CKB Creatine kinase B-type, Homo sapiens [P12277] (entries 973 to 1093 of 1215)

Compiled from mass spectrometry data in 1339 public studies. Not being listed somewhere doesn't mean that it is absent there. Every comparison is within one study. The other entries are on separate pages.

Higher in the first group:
• human NGN3-inducible iPSC-derived neurons (NGN3m line) differentiated in culture | day 5 vs day 0 of doxycycline-induced NGN3 differentiation | 7.3-fold (n=3)
• human NGN3-inducible iPSC-derived neurons (NGN3m line) differentiated in culture | day 5 vs day 3 of doxycycline-induced NGN3 differentiation | 2.1-fold (n=3)
• human Ff-I01 iPSCs differentiated into hepatocyte-like cells in 2D culture | day 4 of differentiation vs day 0 iPSCs | 2.4-fold (n=2)
• human Ff-I01 iPSCs differentiated into hepatocyte-like cells in 2D culture | day 7 of differentiation vs day 0 iPSCs | 1.5-fold (n=3)
• human Ff-I01 iPSCs differentiated into hepatocyte-like cells in 2D culture | day 9 of differentiation vs day 0 iPSCs | 3.7-fold (n=3)
• human Ff-I01 iPSCs differentiated into hepatocyte-like cells in 2D culture | day 11 of differentiation vs day 0 iPSCs | 3.9-fold (n=3); this study has 3 more such comparisons
• human jejunal enteroids derived from adult stem cells | apical-out suspension culture vs Matrigel culture, both in differentiation medium for 6 days | 4.2-fold (n=4)
• lysosomes isolated by Lyso-IP from human K562 CRISPRi cells (total lysosomal extract) | ATP6V1E1 knockdown vs non-targeting control | 1.5-fold (n=3)
• adjacent non-tumour kidney tissue from patients with chromophobe renal cell carcinoma | chromophobe renal cell carcinoma tumour vs adjacent healthy kidney tissue | 5.8-fold (n=10)
• immortalized human KM155C25 skeletal muscle satellite cells | differentiation day 1 (24 h) vs proliferating myoblasts (day -1) | 1.4-fold (n=3)
• immortalized human KM155C25 skeletal muscle satellite cells | differentiation day 2 (48 h) vs proliferating myoblasts (day -1) | 3.3-fold (n=3)
• immortalized human KM155C25 skeletal muscle satellite cells | differentiation day 3 (72 h) vs proliferating myoblasts (day -1) | 6.2-fold (n=3)
• immortalized human KM155C25 skeletal muscle satellite cells | differentiation day 4 (96 h) vs proliferating myoblasts (day -1) | 7.6-fold (n=3)
• RNA-crosslinked protein interphase (OOPS) from human KU812 cells | RUNX1 depletion vs control | 1.4-fold (n=3)
• RIPA-soluble protein fraction of human liver tissue | alcohol-related cirrhosis vs healthy liver | 3.5-fold (n=11)
• human LNCaP prostate cancer cells vs human RWPE-1 benign prostate epithelial cells | LNCaP prostate cancer cells vs benign RWPE-1 cells, both in MEM | 6.5-fold (n=3)
• human LUHMES cells differentiated towards neurons in culture | day 15 of differentiation vs day 0, wild type | 2.5-fold (n=3)
• early-stage non-small cell lung cancer tumours | large cell neuroendocrine carcinoma vs adenocarcinoma | 2.3-fold (n=10)
• soluble nuclear fraction of human MB135 myoblasts with inducible PABPN1 Ala16 | doxycycline-induced expanded PABPN1 (Ala16) vs vehicle | 1.5-fold (n=3)
• human MDA-MB-231 breast cancer cells vs human MCF-10A breast epithelial cells | MDA-MB-231 triple-negative breast cancer cells vs non-tumorigenic MCF-10A cells | 12-fold (n=9)
• human MO3.13 oligodendroglial cell line | PMA (96 h) vs untreated | 8.2-fold (n=3)
• human MO3.13 oligodendroglial cell line | PMA vs untreated | 3.4-fold (n=3)
• in vitro polarized macrophages derived from blood monocytes of healthy donors | M1 polarization (LPS + IFN-gamma) vs M2 polarization (IL-4 + IL-13) | 2.7-fold (n=3)
• human monocyte-derived macrophages | metformin vs no metformin, both with IFN-gamma | 1.7-fold (n=8)
• human iPSC-derived patterned motor neurons | differentiation time point 10 vs time point 1 | 2-fold (n=2)
• immortalized human skeletal muscle cells (7304.1 line) in differentiation medium | USP18 knockdown vs control siRNA, both in differentiation medium | 3.5-fold (n=3)
• immortalized human skeletal muscle cells (7304.1 line) in differentiation medium vs immortalized human skeletal muscle cells (7304.1 line) in proliferation medium | differentiation medium vs proliferation medium | 5.3-fold (n=3)
• primary human myotubes differentiated in culture from skeletal muscle myoblasts in serum-free medium | IGF1 supplementation vs none, day 3 of differentiation | 1.7-fold (n=4)
• primary human myotubes differentiated in culture from skeletal muscle myoblasts in serum-free medium | IGF1 supplementation vs none, day 5 of differentiation | 1.5-fold (n=4)
• primary human myotubes differentiated in culture from skeletal muscle myoblasts in serum-free medium | IGF1 supplementation vs none, day 10 of differentiation | 1.6-fold (n=4)
• primary human myotubes differentiated in culture from skeletal muscle myoblasts in serum-free medium | day 10 vs day 1 of differentiation, without IGF1 | 1.8-fold (n=4)
• primary human myotubes differentiated in culture from skeletal muscle myoblasts in serum-free medium | day 10 vs day 1 of differentiation, with IGF1 | 2.5-fold (n=4)
• neural progenitor cells differentiated from human induced pluripotent stem cells vs human induced pluripotent stem cells | neural progenitor cells vs pluripotent stem cells | 7.3-fold (n=6)
• iPSC-derived neural stem cells from human donors | 3D neurosphere culture vs 2D monolayer culture | 1.6-fold (n=5)
• 3D neural stem cell spheroids derived from human SBAD2 iPSCs by neural induction vs human SBAD2 induced pluripotent stem cells | day 21 neural stem cells vs day 0 iPSCs | 3.6-fold (n=5)
• human PANC-1 pancreatic cancer cells | RMC-7977 (168 h) vs DMSO | 2-fold (n=3)
• formalin-fixed paraffin-embedded pancreas tissue from people | acinar cell carcinoma vs normal | 3.8-fold (n=9)
• formalin-fixed paraffin-embedded pancreas tissue from people | pancreatoblastoma vs normal | 2.2-fold (n=9)
• immortalised non-neoplastic human PH5CH hepatocytes after six weeks of culture followed by a recovery period | long-term IFN-beta selection vs long-term mock treatment | 4.1-fold (n=3)
• primary proximal tubular epithelial cells cultured from human kidney | hypoxia (1% O2, 24 h) vs normoxia (20% O2, 24 h) | 1.7-fold (n=3)
• human RD embryonal rhabdomyosarcoma cells | STAU1 knockdown vs control | 1.9-fold (n=3)
• human ReNcell neural stem cells differentiated into neurons | day 3 vs day 0 of neuronal induction, 2D culture | 2.2-fold (n=2)
• human ReNcell neural stem cells differentiated into neurons | day 8 vs day 0 of neuronal induction, 2D culture | 2.9-fold (n=2)
• human ReNcell neural stem cells differentiated into neurons | day 18 vs day 0 of neuronal induction, 2D culture | 2.2-fold (n=2)
• human ReNcell neural stem cells differentiated into neurons | day 3 vs day 0 of neuronal induction, 3D culture | 1.5-fold (n=2)
• human ReNcell neural stem cells differentiated into neurons | day 8 vs day 0 of neuronal induction, 3D culture | 1.6-fold (n=2)
• human RWPE-1 benign prostate epithelial cells | KSFM vs MEM culture medium in RWPE-1 cells | 1.5-fold (n=3)
• human SH-SY5Y neuroblastoma cells | differentiated vs undifferentiated, wild type | 1.9-fold (n=3)
• human SH-SY5Y neuroblastoma cells | FT671 vs DMSO, undifferentiated | 1.9-fold (n=3)
• vastus lateralis skeletal muscle of adult men | long-term endurance training vs untrained, in men | 2-fold (n=9)
• vastus lateralis skeletal muscle of adult women | long-term endurance training vs untrained, in women | 2.1-fold (n=8)
• formalin-fixed paraffin-embedded soft tissue sarcoma tumours from patients | leiomyosarcoma vs undifferentiated pleomorphic sarcoma | 5-fold (n=10)
• human pluripotent stem cells differentiating into cerebral organoids | 8 days vs 0 min of differentiation | 1.4-fold (n=4)
• human SW1222 colorectal cancer cells | hypoxia vs normoxia, both at pH 7.4 | 10-fold (n=3)
• human SW1222 colorectal cancer cells | hypoxia vs normoxia, both at pH 6.4 | 7.7-fold (n=3)
• in vitro stimulated primary human T cells | chronic vs acute stimulation at day 8 | 8.8-fold (n=3)
• intact dorsal forebrain-enriched telencephalic organoids grown from human H9 embryonic stem cells | day 60 vs day 40 | 1.3-fold (n=3)
• human THP-1 monocytic cells | LPS (100 ng/ml, 24 h) vs untreated | 1.9-fold (n=3)
• PMA-differentiated human THP-1 macrophages | LPS + IFNγ (48 h) vs PBS control | 30-fold (n=4)
• PMA-differentiated human THP-1 macrophages | M2-like polarization (IL-4 + IL-13) vs M0 macrophages | 3.5-fold (n=3)
• human U251 glioblastoma cells | 1 µM L41 (72 h) vs untreated | 3.2-fold (n=3)
• human U251 glioblastoma cells | 10 µM L41 (72 h) vs untreated | 5-fold (n=3)
• human U251 glioblastoma cells | 1 µM ALGERNON (72 h) vs untreated | 2-fold (n=3)
• human U251 glioblastoma cells | 10 µM ALGERNON (72 h) vs untreated | 2.1-fold (n=3)
• human U251 glioblastoma cells carrying doxycycline-inducible shRNA | DYRK1A shRNA vs scramble control, both with doxycycline for 72 h | 1.7-fold (n=3)
• human VCaP prostate cancer cells after 2 days in hormone-deprived medium | 1 nM R1881 for 28 h vs DMSO | 2.1-fold (n=3)

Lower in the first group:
• human 22Rv1 prostate cancer cells | long-term zinc treatment vs untreated | 2.6-fold (n=3)
• human A375 melanoma cells | gemcitabine plus JNK-IN-8 vs gemcitabine alone | 1.5-fold (n=3)
• BRAF-inhibitor-resistant human A375R melanoma cells selected with PLX4032 vs human A375 melanoma cells | BRAF-inhibitor-resistant A375R vs parental A375, both DMSO-treated | 2.2-fold (n=4)
• human A549 lung epithelial cells | A. baumannii outer membrane vesicles (100 μg/ml, 3 h) vs PBS | 1.4-fold (n=5)
• human A549-ACE2 cells | SARS-CoV-2 infection (24 h) vs uninfected | 1.6-fold (n=2)
• adrenal gland tissue from children | adrenocortical tumour vs normal adrenal tissue | 2.2-fold (n=32)
• extracellular vesicles isolated from human amniotic fluid | term vs second trimester gestation | 1.8-fold (n=6)
• angular gyrus of human brain, sarkosyl-insoluble fraction | Alzheimer's disease vs age-matched controls | 1.7-fold (n=44)
• ascending colon biopsies from pediatric patients | Crohn's disease affected area vs control | 2.7-fold (n=32)
• ascending colon biopsies from pediatric patients | ulcerative colitis affected area vs control | 3.3-fold (n=30)
• ascending colon biopsies from pediatric patients | Crohn's disease affected area vs non-affected area | 3.2-fold (n=32)
• human bone marrow-derived mesenchymal stromal cells expanded in culture | adipogenic differentiation (14 days) vs undifferentiated | 3.9-fold (n=5)
• brain tissue from human donors | c9+FTLD-TDP vs healthy control | 3.2-fold (n=10)
• surgically resected breast tissue from patients with triple-negative breast cancer | triple-negative breast tumor vs matched adjacent non-tumor tissue | 3.1-fold (n=9)
• brain microvessels isolated from post-mortem human cortex | development group (neonates and infants) vs children and adults | 2.8-fold (n=10)
• extracellular vesicles isolated from the interstitium of human colon tissue | colon tumour vs non-tumour mucosa | 4.2-fold (n=10)
• formalin-fixed paraffin-embedded tissue from colorectal cancer patients | primary colorectal cancer tumour vs normal colon tissue | 3.5-fold (n=16)
• colon tissue of patients with metastatic colorectal cancer | primary colorectal carcinoma vs normal adjacent mucosa | 5.4-fold (n=4)
• colon tissue from colorectal cancer patients | colorectal cancer tumor vs adjacent normal tissue | 3.9-fold (n=45)
• colorectal carcinoma tissue vs colorectal adenoma tissue | colorectal cancer vs adenoma | 4.6-fold (n=30)
• colorectal adenocarcinoma tissue of colorectal cancer patients vs colonic mucosa of colorectal cancer patients | colorectal adenocarcinoma vs matched benign colonic mucosa | 5.7-fold (n=15)
• cortical neurons differentiated from human induced pluripotent stem cells vs neural progenitor cells differentiated from human induced pluripotent stem cells | neurons vs neural progenitor cells | 1.5-fold (n=6)
• cultured human cells | covalent PIN1 inhibitor CL41 vs DMSO | 1.8-fold (n=2)
• cultured human cells | covalent PIN1 inhibitor CL71 vs DMSO | 1.4-fold (n=2)
• cultured human dermal microvascular endothelial cells from foreskin | 100 µM vemurafenib vs DMSO control (1 h) | 1.5-fold (n=3)
• embryoid bodies differentiated from human HS980 embryonic stem cells vs human HS980 embryonic stem cells | embryoid body differentiation vs undifferentiated stem cells | 1.4-fold (n=3)
• primary normal human epidermal keratinocytes (NHEK) expanded in culture | UVA irradiation (7 days) vs unirradiated | 1.9-fold (n=3)
• pan-cytokeratin-positive keratinocytes laser-microdissected from FFPE skin biopsies of people | toxic epidermal necrolysis vs healthy skin | 2.9-fold (n=5)
• laser-microdissected epithelial cells from human fallopian tube lesions and high-grade serous carcinoma | STIL vs FOXJ1-negative epithelium | 2.1-fold (n=8)
• laser-microdissected epithelial cells from human fallopian tube lesions and high-grade serous carcinoma | invasive carcinoma vs FOXJ1-negative epithelium | 2.2-fold (n=6)
• frontal cortex tissue homogenates from human donors | Alzheimer's disease (Braak 4-6) vs non-demented controls (Braak 0-3) | 1.7-fold (n=30)
• frontal cortex tissue homogenates from human donors | cerebral amyloid angiopathy vs non-demented controls (Braak 0-3) | 2.3-fold (n=5)
• human GSC456 glioblastoma stem cells | YRDC knockdown vs control knockdown, both in high threonine medium | 1.3-fold (n=4)
• left ventricular heart tissue of humans | Barth syndrome vs non-failing donors | 3.2-fold (n=13)
• human Flp-In T-REx HEK293 cells inducibly expressing V5-FLAG-tagged GCase or empty vector | L444P GCase overexpression vs empty vector | 1.4-fold (n=2)
• human HEK293 cells | ATP5F1B knockout vs wild type | 2-fold (n=3)
• human HEK293T cells | POMGNT1 knockout vs wild type | 2.3-fold (n=5)
• human HEK293T cells | MLN4924 vs DMSO in cysteine-free medium | 1.6-fold (n=4)
• human Huh7 hepatoma cells | MERS-CoV infection (24 h) vs mock | 1.4-fold (n=3)
• human Huh7 cells | 10 µM DUBTAC A1 (48 h) vs DMSO | 1.6-fold (n=3)
• ileal biopsies from patients with Crohn's disease | ulcer edge vs paired non-involved tissue | 1.8-fold (n=8)
• laser-microdissected inner epidermis (excluding stratum corneum) of human skin biopsies | lesional vs non-lesional skin of psoriasis patients | 1.6-fold (n=8)
• intestinal biopsies (ileum or colon) from newly diagnosed, treatment-naive patients and healthy controls | Crohn's disease vs healthy control | 1.9-fold (n=67)
• small extracellular vesicles from the supernatant of human iPSC-derived astrocytes | TNFα and IL-1β stimulation (14 days) vs unstimulated | 2-fold (n=5)
• human iPSC-derived cardiomyocytes | day 60 vs day 5 of maturation, wild type | 2.4-fold (n=3)
• human iPSC-derived endothelial cells vs human induced pluripotent stem cells | iPSC-derived endothelial cells (day 21) vs undifferentiated iPSCs | 5-fold (n=3)
• human induced pluripotent stem cells differentiated into keratinocytes in culture | day 17 of differentiation vs day 0 | 9.8-fold (n=5)
• human JMSU1 bladder cancer cells | erdafitinib-resistant vs parental | 1.7-fold (n=3)
• formalin-fixed paraffin-embedded kidney transplant biopsies from patients | T-cell-mediated rejection vs stable graft function control | 4.3-fold (n=5, technical repeats)
• formalin-fixed paraffin-embedded kidney transplant biopsies from patients | polyomavirus BK nephropathy vs stable graft function control | 3.5-fold (n=5, technical repeats)
• kidney organoids differentiated from human induced pluripotent stem cells | day 34 vs day 22 of differentiation | 1.6-fold (n=3)
• culture medium of human kidney PDGFRβ+ mesenchymal cells | TGF-β1 (96 h) vs untreated | 3-fold (n=3)
• lung tissue of non-small cell lung cancer patients | lung tumor vs normal tumor-adjacent tissue | 2.5-fold (n=25)
• membrane proteins from human lung adenocarcinoma cell lines | CL1-5 cell line vs CL1-0 cell line | quantified only in CL1-0 (n=3)
• human MCF-7 breast cancer cells | 3T3-L1A-derived extracellular vesicles (2 µg/ml, 48 h) vs untreated | 2.2-fold (n=9)